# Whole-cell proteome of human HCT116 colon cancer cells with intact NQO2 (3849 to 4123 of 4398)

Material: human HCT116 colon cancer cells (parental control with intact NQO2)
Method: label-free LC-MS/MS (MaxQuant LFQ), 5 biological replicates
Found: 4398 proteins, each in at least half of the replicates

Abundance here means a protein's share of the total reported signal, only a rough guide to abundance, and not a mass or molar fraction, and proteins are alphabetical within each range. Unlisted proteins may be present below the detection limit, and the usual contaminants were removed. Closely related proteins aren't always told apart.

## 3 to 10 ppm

| gene name | protein |
| --- | --- |
| AAK1 | AP2-associated protein kinase 1 |
| ABCB7 | Iron-sulfur clusters transporter ABCB7, mitochondrial |
| ABCC2 | ATP-binding cassette sub-family C member 2 |
| ABI2 | Abl interactor 2 |
| ABT1 | Activator of basal transcription 1 |
| ACSL1 | Long-chain-fatty-acid--CoA ligase 1 |
| AGAP3 | Arf-GAP with GTPase, ANK repeat and PH domain-containing protein 3 |
| ALG5 | Dolichyl-phosphate beta-glucosyltransferase |
| AP1G2 | AP-1 complex subunit gamma-like 2 |
| ARID4B | AT-rich interactive domain-containing protein 4B |
| ARL6IP1 | ADP-ribosylation factor-like protein 6-interacting protein 1 |
| ATG9A | Autophagy-related protein 9A |
| ATP5ME | ATP synthase F(0) complex subunit e, mitochondrial |
| ATP6AP1 | V-type proton ATPase subunit S1 |
| ATP6V1F | V-type proton ATPase subunit F |
| AUP1 | Lipid droplet-regulating VLDL assembly factor AUP1 |
| AURKB | Aurora kinase B |
| AVEN | Cell death regulator Aven |
| BCKDHA | 2-oxoisovalerate dehydrogenase subunit alpha, mitochondrial |
| BCKDK | Branched-chain alpha-ketoacid dehydrogenase kinase |
| BLOC1S2 | Biogenesis of lysosome-related organelles complex 1 subunit 2 |
| BPHL | Serine hydrolase BPHL |
| BPNT2 | Golgi-resident adenosine 3',5'-bisphosphate 3'-phosphatase |
| BRD4 | Bromodomain-containing protein 4 |
| C1orf52 | UPF0690 protein C1orf52 |
| C8orf82 | UPF0598 protein C8orf82 |
| CALCOCO2 | Calcium-binding and coiled-coil domain-containing protein 2 |
| CARMIL2 | Capping protein, Arp2/3 and myosin-I linker protein 2 |
| CASC3 | Protein CASC3 |
| CCDC22 | Coiled-coil domain-containing protein 22 |
| CCDC9 | Coiled-coil domain-containing protein 9 |
| CCNA2 | Cyclin-A2 |
| CDC123 | Translation initiation factor eIF2 assembly protein |
| CDC23 | Cell division cycle protein 23 homolog |
| CDCA3 | Cell division cycle-associated protein 3 |
| CDCA5 | Sororin |
| CDKAL1 | Threonylcarbamoyladenosine tRNA methylthiotransferase |
| CENPV | Centromere protein V |
| CEP43 | Centrosomal protein 43 |
| CEP97 | Centrosomal protein of 97 kDa |
| CHID1 | Chitinase domain-containing protein 1 |
| CHPF | Chondroitin sulfate synthase 2 |
| CIAO2A | Cytosolic iron-sulfur assembly component 2A |
| CIB1 | Calcium and integrin-binding protein 1 |
| CLMN | Calmin |
| COG6 | Conserved oligomeric Golgi complex subunit 6 |
| COL12A1 | Collagen alpha-1(XII) chain |
| COMMD3 | COMM domain-containing protein 3 |
| COQ5 | 2-methoxy-6-polyprenyl-1,4-benzoquinol methylase, mitochondrial |
| CPS1 | Carbamoyl-phosphate synthase [ammonia], mitochondrial |
| CRYL1 | Lambda-crystallin homolog |
| CTNNAL1 | Alpha-catulin |
| CTSC | Dipeptidyl peptidase 1 |
| CYB5R2 | NADH-cytochrome b5 reductase 2 |
| CYP24A1 | 1,25-dihydroxyvitamin D(3) 24-hydroxylase, mitochondrial |
| CYP4F11 | Cytochrome P450 4F11 |
| DDHD1 | Phospholipase DDHD1 |
| DENND10/DENND10P1 | DENN domain-containing protein 10 |
| DFFB | DNA fragmentation factor subunit beta |
| DGAT1 | Diacylglycerol O-acyltransferase 1 |
| DGCR8 | Microprocessor complex subunit DGCR8 |
| DHX33 | ATP-dependent RNA helicase DHX33 |
| DLG3 | Disks large homolog 3 |
| DNAJB14 | DnaJ homolog subfamily B member 14 |
| DOCK1 | Dedicator of cytokinesis protein 1 |
| DPH5 | Diphthine methyl ester synthase |
| DSC2 | Desmocollin-2 |
| DVL1P1/DVL1 | Putative segment polarity protein dishevelled homolog DVL1P1 |
| EAPP | E2F-associated phosphoprotein |
| EDRF1 | Erythroid differentiation-related factor 1 |
| EGFL7 | Epidermal growth factor-like protein 7 |
| EGLN1 | Egl nine homolog 1 |
| EHMT1 | Histone-lysine N-methyltransferase EHMT1 |
| ELMOD2 | ELMO domain-containing protein 2 |
| EPB41L5 | Band 4.1-like protein 5 |
| EPHX2 | Bifunctional epoxide hydrolase 2 |
| ERAP1 | Endoplasmic reticulum aminopeptidase 1 |
| ERICH5 | Glutamate-rich protein 5 |
| ERLEC1 | Endoplasmic reticulum lectin 1 |
| ERMP1 | Endoplasmic reticulum metallopeptidase 1 |
| ESRP2 | Epithelial splicing regulatory protein 2 |
| ETAA1 | Ewing's tumor-associated antigen 1 |
| ETNK1 | Ethanolamine kinase 1 |
| FADD | FAS-associated death domain protein |
| FAM234B | Protein FAM234B |
| FBXO3 | F-box only protein 3 |
| FDFT1 | Squalene synthase |
| FHIP2A | FHF complex subunit HOOK interacting protein 2A |
| FNTB | Protein farnesyltransferase subunit beta |
| FUCA2 | Plasma alpha-L-fucosidase |
| GDPD1 | Lysophospholipase D GDPD1 |
| GLRX | Glutaredoxin-1 |
| GPALPP1 | GPALPP motifs-containing protein 1 |
| HAX1 | HCLS1-associated protein X-1 |
| HEATR3 | HEAT repeat-containing protein 3 |
| HEATR5B | HEAT repeat-containing protein 5B |
| HELZ | Probable helicase with zinc finger domain |
| HIRIP3 | HIRA-interacting protein 3 |
| HMCES | Abasic site processing protein HMCES |
| HOOK2 | Protein Hook homolog 2 |
| HSBP1 | Heat shock factor-binding protein 1 |
| HSPA13 | Heat shock 70 kDa protein 13 |
| IFRD2 | Interferon-related developmental regulator 2 |
| IMPACT | Protein IMPACT |
| ING1 | Inhibitor of growth protein 1 |
| ING5/ING4 | Inhibitor of growth protein 5 |
| IRF2BP1 | Interferon regulatory factor 2-binding protein 1 |
| IRF6 | Interferon regulatory factor 6 |
| IVD | Isovaleryl-CoA dehydrogenase, mitochondrial |
| KHDRBS3 | KH domain-containing, RNA-binding, signal transduction-associated protein 3 |
| KIF13B | Kinesin-like protein KIF13B |
| KIF1B | Kinesin-like protein KIF1B |
| KIN | DNA/RNA-binding protein KIN17 |
| KITLG | Kit ligand |
| KLF16 | Krueppel-like factor 16 |
| L3MBTL3 | Lethal(3)malignant brain tumor-like protein 3 |
| LCLAT1 | Lysocardiolipin acyltransferase 1 |
| LCMT1 | Leucine carboxyl methyltransferase 1 |
| LDAH | Lipid droplet-associated hydrolase |
| LDLR | Low-density lipoprotein receptor |
| LGMN | Legumain |
| LRCH1 | Leucine-rich repeat and calponin homology domain-containing protein 1 |
| LRRC40 | Leucine-rich repeat-containing protein 40 |
| LRSAM1 | E3 ubiquitin-protein ligase LRSAM1 |
| LYRM7 | Complex III assembly factor LYRM7 |
| MAGED1 | Melanoma-associated antigen D1 |
| MAP4K3 | Mitogen-activated protein kinase kinase kinase kinase 3 |
| MAPK3 | Mitogen-activated protein kinase 3 |
| MAPKAPK3 | MAP kinase-activated protein kinase 3 |
| MAPRE3 | Microtubule-associated protein RP/EB family member 3 |
| MEAK7 | MTOR-associated protein MEAK7 |
| MED27 | Mediator of RNA polymerase II transcription subunit 27 |
| MED29 | Mediator of RNA polymerase II transcription subunit 29 |
| MED4 | Mediator of RNA polymerase II transcription subunit 4 |
| MICAL1 | [F-actin]-monooxygenase MICAL1 |
| MINDY3 | Ubiquitin carboxyl-terminal hydrolase MINDY-3 |
| MLKL | Mixed lineage kinase domain-like protein |
| MMAB | Corrinoid adenosyltransferase MMAB |
| MORC2 | ATPase MORC2 |
| MOSPD2 | Motile sperm domain-containing protein 2 |
| MPZL1 | Myelin protein zero-like protein 1 |
| MRPL43 | Large ribosomal subunit protein mL43 |
| MT-ND1 | NADH-ubiquinone oxidoreductase chain 1 |
| MTARC1/MTARC2 | Mitochondrial amidoxime-reducing component 1 |
| MTMR1 | Phosphatidylinositol-3-phosphate phosphatase MTMR1 |
| MTO1 | 5-taurinomethyluridine-[tRNA] synthase subunit MTO1, mitochondrial |
| MYLK | Myosin light chain kinase, smooth muscle |
| MYO9B | Unconventional myosin-IXb |
| NCAPG2 | Condensin-2 complex subunit G2 |
| NDC80 | Kinetochore protein NDC80 homolog |
| NDRG2 | Protein NDRG2 |
| NEDD4L | E3 ubiquitin-protein ligase NEDD4-like |
| NEPRO | Nucleolus and neural progenitor protein |
| NFYC | Nuclear transcription factor Y subunit gamma |
| NIPSNAP3A | Protein NipSnap homolog 3A |
| NME7 | Nucleoside diphosphate kinase homolog 7 |
| NT5E | 5'-nucleotidase |
| NTPCR | Cancer-related nucleoside-triphosphatase |
| NTSR1 | Neurotensin receptor type 1 |
| NVL | Nuclear valosin-containing protein-like |
| NXT1/NXT2 | NTF2-related export protein 1 |
| OCC1 | Overexpressed in colon carcinoma 1 protein |
| OCRL | Inositol polyphosphate 5-phosphatase OCRL |
| OGFOD3 | 2-oxoglutarate and iron-dependent oxygenase domain-containing protein 3 |
| OPLAH | 5-oxoprolinase |
| OPTN | Optineurin |
| PAAT | ATPase PAAT |
| PARP2 | Poly [ADP-ribose] polymerase 2 |
| PARS2 | Probable proline--tRNA ligase, mitochondrial |
| PC | Pyruvate carboxylase, mitochondrial |
| PCF11 | Pre-mRNA cleavage complex 2 protein Pcf11 |
| PCYOX1L | Prenylcysteine oxidase 1-like |
| PDE6D | Retinal rod rhodopsin-sensitive cGMP 3',5'-cyclic phosphodiesterase subunit delta |
| PDK3 | [Pyruvate dehydrogenase (acetyl-transferring)] kinase isozyme 3, mitochondrial |
| PDPK1/PDPK2P | 3-phosphoinositide-dependent protein kinase 1 |
| PFKFB3 | 6-phosphofructo-2-kinase/fructose-2,6-bisphosphatase 3 |
| PHF10 | PHD finger protein 10 |
| PHLDB2 | Pleckstrin homology-like domain family B member 2 |
| PIK3R1 | Phosphatidylinositol 3-kinase regulatory subunit alpha |
| PIK3R2 | Phosphatidylinositol 3-kinase regulatory subunit beta |
| PIP5K1A | Phosphatidylinositol 4-phosphate 5-kinase type-1 alpha |
| PLBD2 | Putative phospholipase B-like 2 |
| PLEKHG3 | Pleckstrin homology domain-containing family G member 3 |
| POLR3D | DNA-directed RNA polymerase III subunit RPC4 |
| PPIC | Peptidyl-prolyl cis-trans isomerase C |
| PPP1R11 | E3 ubiquitin-protein ligase PPP1R11 |
| PPP2R5C | Serine/threonine-protein phosphatase 2A 56 kDa regulatory subunit gamma isoform |
| PPP4R3B | Serine/threonine-protein phosphatase 4 regulatory subunit 3B |
| PRCC | Proline-rich protein PRCC |
| PREPL | Prolyl endopeptidase-like |
| PSME3IP1 | PSME3-interacting protein |
| PTCD1 | Pentatricopeptide repeat-containing protein 1, mitochondrial |
| PTDSS2 | Phosphatidylserine synthase 2 |
| PTPRF | Receptor-type tyrosine-protein phosphatase F |
| PYCR3 | Pyrroline-5-carboxylate reductase 3 |
| R3HDM1 | R3H domain-containing protein 1 |
| RAB12 | Ras-related protein Rab-12 |
| RALBP1 | RalA-binding protein 1 |
| RBBP9 | Serine hydrolase RBBP9 |
| RHPN2 | Rhophilin-2 |
| RNASEH2B | Ribonuclease H2 subunit B |
| RNASEH2C | Ribonuclease H2 subunit C |
| RNF138 | E3 ubiquitin-protein ligase RNF138 |
| RNF7 | RING-box protein 2 |
| RPAP1 | RNA polymerase II-associated protein 1 |
| RRAGC/RRAGD | Ras-related GTP-binding protein C |
| SAMD4B | Protein Smaug homolog 2 |
| SAMD9 | Sterile alpha motif domain-containing protein 9 |
| SCD5 | Stearoyl-CoA desaturase 5 |
| SDC1 | Syndecan-1 |
| SELENOS | Selenoprotein S |
| SETD2 | Histone-lysine N-methyltransferase SETD2 |
| SHCBP1 | SHC SH2 domain-binding protein 1 |
| SIX4 | Homeobox protein SIX4 |
| SLC12A7 | Solute carrier family 12 member 7 |
| SLC25A13 | Electrogenic aspartate/glutamate antiporter SLC25A13, mitochondrial |
| SLC35E1 | Solute carrier family 35 member E1 |
| SLC39A10 | Zinc transporter ZIP10 |
| SMC6 | Structural maintenance of chromosomes protein 6 |
| SMPDL3B | Acid sphingomyelinase-like phosphodiesterase 3b |
| SMYD5 | Protein-lysine N-trimethyltransferase SMYD5 |
| SNF8 | Vacuolar-sorting protein SNF8 |
| SNTB2 | Beta-2-syntrophin |
| SPC25 | Kinetochore protein Spc25 |
| SRA1 | Steroid receptor RNA activator 1 |
| SSU72 | RNA polymerase II subunit A C-terminal domain phosphatase SSU72 |
| ST14 | Suppressor of tumorigenicity 14 protein |
| STOM | Stomatin |
| STX5 | Syntaxin-5 |
| SUDS3 | Sin3 histone deacetylase corepressor complex component SDS3 |
| SUOX | Sulfite oxidase, mitochondrial |
| SUPT7L | STAGA complex 65 subunit gamma |
| SURF1 | Surfeit locus protein 1 |
| TBC1D10A | TBC1 domain family member 10A |
| TBC1D23 | TBC1 domain family member 23 |
| TCAF1 | TRPM8 channel-associated factor 1 |
| THOC7 | THO complex subunit 7 |
| TLE3 | Transducin-like enhancer protein 3 |
| TLK1 | Serine/threonine-protein kinase tousled-like 1 |
| TMED1 | Transmembrane emp24 domain-containing protein 1 |
| TP53RK | EKC/KEOPS complex subunit TP53RK |
| TRAPPC4 | Trafficking protein particle complex subunit 4 |
| TRIM26 | Tripartite motif-containing protein 26 |
| TRIM32 | E3 ubiquitin-protein ligase TRIM32 |
| TRIP11 | Thyroid receptor-interacting protein 11 |
| TTK | Dual specificity protein kinase TTK |
| TUBGCP3 | Gamma-tubulin complex component 3 |
| UBAC1 | Ubiquitin-associated domain-containing protein 1 |
| UBE2Q1/UBE2Q2 | Ubiquitin-conjugating enzyme E2 Q1 |
| UBL5 | Ubiquitin-like protein 5 |
| UBP1 | Upstream-binding protein 1 |
| UBR1 | E3 ubiquitin-protein ligase UBR1 |
| UGT8 | 2-hydroxyacylsphingosine 1-beta-galactosyltransferase |
| UQCC2 | Ubiquinol-cytochrome c reductase complex assembly factor 2 |
| USP36 | Ubiquitin carboxyl-terminal hydrolase 36 |
| USP47 | Ubiquitin carboxyl-terminal hydrolase 47 |
| UXS1 | UDP-glucuronic acid decarboxylase 1 |
| VCAN | Versican core protein |
| VPS39 | Vam6/Vps39-like protein |
| VPS51 | Vacuolar protein sorting-associated protein 51 homolog |
| VRK2 | Serine/threonine-protein kinase VRK2 |
| VWA3B | von Willebrand factor A domain-containing protein 3B |
| WASHC5 | WASH complex subunit 5 |
| WDR41 | WD repeat-containing protein 41 |
| WDR62 | WD repeat-containing protein 62 |
| WFS1 | Wolframin |
| WIZ | Protein Wiz |
| XRN1 | 5'-3' exoribonuclease 1 |
| YIPF6 | Protein YIPF6 |
| YJU2 | Splicing factor YJU2 |
| ZDHHC13 | Palmitoyltransferase ZDHHC13 |
| ZMIZ2 | Zinc finger MIZ domain-containing protein 2 |
| ZNF148 | Zinc finger protein 148 |
| ZNF385A | Zinc finger protein 385A |
| ZNF609 | Zinc finger protein 609 |